== Secreted glycoproteins captured from the culture medium of human HEK293T cells with truncated TECPR2 ==

HEK293T cells carrying a CRISPR-made frameshift in TECPR2 exon 8, which mimics the truncating L440Rfs variant seen in hereditary sensory and autonomic neuropathy type 9, were metabolically labelled with a clickable sugar analogue. Labelled glycoproteins released into the medium were biotinylated by click chemistry and captured, and the capture is compared with the same procedure on unlabelled cells. TECPR2 supports COPII-dependent export from the ER and autophagy.

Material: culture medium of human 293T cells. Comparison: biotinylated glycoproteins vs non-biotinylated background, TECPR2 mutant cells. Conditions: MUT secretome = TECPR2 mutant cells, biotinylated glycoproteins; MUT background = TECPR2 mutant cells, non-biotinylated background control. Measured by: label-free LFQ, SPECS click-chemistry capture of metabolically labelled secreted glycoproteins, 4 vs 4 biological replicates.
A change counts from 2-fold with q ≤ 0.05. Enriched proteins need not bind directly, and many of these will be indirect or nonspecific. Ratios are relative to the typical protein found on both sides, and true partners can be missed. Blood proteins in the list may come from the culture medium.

Of 314 proteins tested, 113 were enriched.

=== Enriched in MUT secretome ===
Gene name,Fold change,Replicates agreeing,q
FSTL1,1400x,4/4,2e-07
LGALS3BP,720x,4/4,4e-08
CPE,470x,4/4,4e-08
GOLM1,450x,4/4,2e-07
FBN2,370x,4/4,1e-07
FUCA2,370x,4/4,7e-07
QPCT,230x,4/4,4e-08
NPTX1,220x,4/4,9e-06
NID1,210x,4/4,4e-08
LAMB1,190x,4/4,8e-08
CLU,120x,4/4,4e-08
LAMC1,92x,4/4,0.0001
APP,89x,4/4,1e-05
NUCB1,83x,4/4,0.0004
NELL2,78x,4/4,2e-07
CPD,52x,4/4,0.002
LTBP3,45x,4/4,0.001
GGH,44x,4/4,1e-05
B4GAT1,42x,4/4,1e-05
SERPINE2,41x,4/4,9e-05
C1R,41x,4/4,1e-05
CILP2,36x,4/4,0.0002
COL6A2,33x,4/4,3e-05
HYOU1,33x,4/4,0.0008
CLSTN3,32x,4/4,0.004
BTD,32x,4/4,0.0001
PCOLCE2,31x,4/4,4e-05
MFAP2,31x,4/4,7e-05
DSG2,26x,4/4,0.005
COCH,25x,4/4,2e-06
NPTX2,25x,4/4,0.0009
IGFBP7,24x,4/4,2e-05
FREM2,22x,4/4,0.0001
MET,20x,4/4,0.0009
QSOX1,20x,4/4,1e-05
TIMP1,15x,4/4,1e-05
NEO1,15x,4/4,0.0005
TGFB1,14x,4/4,0.0003
CLSTN1,13x,4/4,0.0002
ATRN,13x,4/4,0.001
BMP1,12x,4/4,0.002
NRP1,11x,4/4,0.003
HSPA13,9.6x,4/4,0.01
MAN1A1,9.2x,4/4,0.004
CCN2,8.2x,3/3,0.05
PTPRK,7.9x,4/4,0.005
IGF2R,7.6x,4/4,5e-05
STC2,7.3x,4/4,0.03
PCSK5,7x,4/4,0.02
MRC2,6.9x,4/4,0.002
CTSD,6.7x,4/4,0.003
LPL,6.6x,4/4,0.0006
ENPP2,6.2x,4/4,0.003
GLG1,6x,4/4,0.003
DAG1,5.9x,4/4,0.01
ADAMTS1,5.5x,4/4,0.002
OAF,5.4x,4/4,0.005
SLIT2,5.4x,4/4,0.01
GBA1,5.2x,4/4,0.002
MMP11,5.1x,4/4,0.03
SMOC1,4.8x,4/4,0.03
ADAMTS8,4.6x,4/4,0.02
MBTPS1,4x,4/4,0.01
PLAT,3.8x,4/4,0.004
CHST12,3.6x,4/4,0.03
CHST14,3.6x,4/4,0.02
TPST1,3.4x,4/4,0.03
VASN,3.3x,4/4,0.009
SPARC,3.3x,4/4,0.03
PAM,3.1x,4/4,0.007
CNTN1,2.7x,4/4,0.02
LAMA2,2.3x,4/4,0.05

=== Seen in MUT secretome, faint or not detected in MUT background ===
Gene,Replicates detected
GRN,4/4
ADAM9,4/4
PSAP,4/4
EXTL2,4/4
NOMO2/NOMO1/NOMO3,4/4
NID2,4/4
MGAT5,4/4
ATP6AP1,4/4
PTPRF,4/4
TWSG1,4/4
LRP2,4/4
CADM4,4/4
LMAN2,4/4
SERPINI1,4/4
SUSD5,4/4
EPHA7,4/4
TMEM132A,4/4
NCR3LG1,4/4
SDF4,4/4
ADAM17,4/4
IL1RAP,4/4
CXCL16,4/4
APOE,4/4
IGFBPL1,4/4
CR2,4/4
ATF6B,4/4
PRCP,4/4
B4GALT1,4/4
EPHA6,4/4
ADAM22,4/4
B3GNT5,4/4
P3H1,4/4
EPCAM,4/4
HS6ST1,4/4
LAMP1,4/4
LAMA5,4/4
GM2A,4/4
EMILIN2,4/4
TPP1,4/4
GLA,4/4
BMP2,4/4

The strongest enrichment falls on classic secreted and extracellular-matrix glycoproteins such as follistatin-related protein 1, galectin-3-binding protein, fibrillin-2, laminins and nidogens, as well as carboxypeptidase E and neuronal pentraxin-1. The folds show enrichment over unlabelled background, not secreted amounts.